# DHCR7 – 7-dehydrocholesterol reductase in Macaca fascicularis [A0A2K5W7E1]

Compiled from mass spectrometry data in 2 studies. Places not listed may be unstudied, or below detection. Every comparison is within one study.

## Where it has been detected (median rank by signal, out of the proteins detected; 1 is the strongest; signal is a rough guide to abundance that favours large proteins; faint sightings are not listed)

liver	rank 1100 of 4300 (1 study)
spinal cord	rank 3000 of 5200 (1 study)
cerebral cortex	rank 3100 of 5300 (1 study)